== Negative elongation factor complex member C/D (Nelfcd) in Rattus norvegicus ==

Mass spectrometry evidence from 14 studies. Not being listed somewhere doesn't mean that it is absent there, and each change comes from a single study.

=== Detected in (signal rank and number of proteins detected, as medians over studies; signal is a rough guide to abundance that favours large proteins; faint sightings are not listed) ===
- INS-1E cells  no. 2600 of 10000 (1 study)
- submandibular gland  no. 2000 of 4700 (1 study)
- neurointermediate lobe of pituitary  no. 2700 of 7400 (2 studies, 2200 to 3100)
- spermatocytes  no. 2200 of 4300 (1 study)
- prostate  no. 2200 of 3900 (1 study)
- Sertoli cells  no. 2400 of 4400 (1 study)
- spermatids  no. 2400 of 4200 (1 study)
- PC12 cells  no. 2400 of 3900 (1 study)
- cultured neuronal cells  no. 3100 of 6300 (1 study)
- INS-1 cells  no. 2900 of 5000 (1 study)
- R28 cells  no. 2700 of 4200 (1 study)
- heart primordium  no. 3800 of 7200 (1 study)
- testis  no. 3700 of 5600 (1 study)
- NR8383 cells  no. 3900 of 6000 (1 study)
- primitive heart tube  no. 4300 of 7100 (1 study)
- bone marrow mesenchymal stromal cells  no. 5100 of 7300 (1 study)

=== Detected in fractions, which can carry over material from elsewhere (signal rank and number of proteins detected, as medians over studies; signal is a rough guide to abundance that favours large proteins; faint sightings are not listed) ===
- INS-1E cells, membranes  no. 1800 of 9300 (1 study)
- INS-1E cells, nucleus  no. 2100 of 9300 (1 study)

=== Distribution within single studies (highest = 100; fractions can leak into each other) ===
- fractions of INS-1E cells: membranes 100, nucleus 94, whole 63, cytoplasm 32

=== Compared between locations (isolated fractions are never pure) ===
- Rattus norvegicus INS-1E cells; cytoplasm vs total lysate: 2.4× lower (n=3)